Saccharomyces cerevisiae COS111, F-box protein COS111

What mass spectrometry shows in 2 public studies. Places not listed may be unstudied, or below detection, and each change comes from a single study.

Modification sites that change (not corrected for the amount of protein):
  S441 phosphorylation (P38308): rapamycin for 1 h vs untreated, in npr1 deletion cells [Saccharomyces cerevisiae cells grown in synthetic dextrose complete medium]: 3.2x higher (n=3)
  S441 phosphorylation (P38308): nitrogen starvation vs exponential growth, wild type [Saccharomyces cerevisiae wild-type cells grown in synthetic dextrose complete medium]: 2.2x lower (n=6)
  S96 phosphorylation (P38308): rapamycin for 1 h vs untreated, in npr1 deletion cells [Saccharomyces cerevisiae cells grown in synthetic dextrose complete medium]: 4.1x higher (n=3)
  T438 phosphorylation (P38308): nitrogen starvation vs exponential growth, wild type [Saccharomyces cerevisiae wild-type cells grown in synthetic dextrose complete medium]: 1.8x lower (n=6)